Mus musculus Samd14, Sterile alpha motif domain-containing protein 14

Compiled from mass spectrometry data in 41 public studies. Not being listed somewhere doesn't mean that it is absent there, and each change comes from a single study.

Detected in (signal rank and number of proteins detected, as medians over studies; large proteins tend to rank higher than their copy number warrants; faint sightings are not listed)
- reticulocytes | rank 1700 of 2500 (1 study)
- Purkinje cells | rank 1800 of 2600 (1 study)
- midbrain | rank 2600 of 5100 (1 study)
- frontal cortex | rank 2400 of 4200 (1 study)
- hippocampal neurons | rank 3800 of 8000 (1 study)
- cerebral cortex | rank 3600 of 6700 (2 studies, 3300 to 4000)
- retina | rank 3000 of 4500 (3 studies, 1800 to 3500)
- hypothalamus | rank 3700 of 6700 (4 studies, 2800 to 4600)
- liver | rank 4800 of 11000 (1 study)
- cerebellum | rank 3800 of 6600 (5 studies, 1500 to 3900)
- nucleus accumbens | rank 3500 of 5400 (1 study)
- thalamus | rank 4500 of 8800 (1 study)
- brain | rank 4300 of 8000 (6 studies, 3500 to 4800)
- striatum | rank 3700 of 5800 (4 studies, 1700 to 4700)
- hippocampus | rank 4300 of 6800 (9 studies, middle half 3400 to 4700)
- kidney | rank 6000 of 11000 (1 study)

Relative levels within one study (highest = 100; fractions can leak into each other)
- cerebellum 100, hippocampus 43, cerebral cortex 38
- brain 100, liver 93, kidney 52

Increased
- cultured primary mouse mast cells; IL-4 vs untreated: 2.8x (n=4)
- cultured primary mouse mast cells; IgE and IL-4 vs untreated: 2.8x (n=4)
- neocortex lysate of CD-1 mice; E15.5 vs E14: 1.9x (n=3)

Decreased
- spleen of C57BL/6J mice; 4 weeks vs 1 week of age: 2.3x (n=10)

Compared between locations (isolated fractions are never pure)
- Mus musculus; kidney vs brain: 2x lower (n=2)

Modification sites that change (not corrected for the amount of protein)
- S108 phosphorylation (Q8K070): quiescent primary lung fibroblasts from mice, grown to confluence in culture; 32 °C vs 37 °C, both in 350 mOsm/l medium: 1.7x higher (n=2)
- S151 phosphorylation (Q8K070): quiescent primary lung fibroblasts from mice, grown to confluence in culture; 32 °C vs 37 °C, both in 350 mOsm/l medium: 2x higher (n=2)
- S173 phosphorylation (Q8K070): quiescent primary lung fibroblasts from mice, grown to confluence in culture; 32 °C vs 37 °C, both in 350 mOsm/l medium: 2.3x higher (n=2)
- S179 phosphorylation (Q8K070): mouse 3T3-L1 adipocytes differentiated in culture; dexamethasone vs untreated, both insulin-stimulated: 1.9x lower (n=4)
- S179 phosphorylation (Q8K070): mouse 3T3-L1 adipocytes differentiated in culture; dexamethasone vs untreated, both unstimulated: 2.5x lower (n=4)
- S179 phosphorylation (Q8K070): quiescent primary lung fibroblasts from mice, grown to confluence in culture; 32 °C vs 37 °C, both in 350 mOsm/l medium: 2.5x higher (n=2)
- S256 phosphorylation (Q8K070): quiescent primary lung fibroblasts from mice, grown to confluence in culture; 32 °C vs 37 °C, both in 350 mOsm/l medium: 1.8x higher (n=2)
- S288 phosphorylation (Q8K070): quiescent primary lung fibroblasts from mice, grown to confluence in culture; 32 °C vs 37 °C, both in 350 mOsm/l medium: 2.1x higher (n=2)
- S54 phosphorylation (Q8K070): cultured hippocampal neurons from mouse embryos (DIV21); high KCl (56 mM, 5 min) vs low KCl (5.6 mM, 5 min): 2x higher (n=4)
- S54 and/or S57 phosphorylation (Q8K070): quiescent primary lung fibroblasts from mice, grown to confluence in culture; 32 °C vs 37 °C, both in 350 mOsm/l medium: 2.2x higher (n=2)
- T181 phosphorylation (Q8K070): mouse 3T3-L1 adipocytes differentiated in culture; dexamethasone vs untreated, both insulin-stimulated: 1.9x lower (n=4)
- T181 phosphorylation (Q8K070): mouse 3T3-L1 adipocytes differentiated in culture; dexamethasone vs untreated, both unstimulated: 2.5x lower (n=4)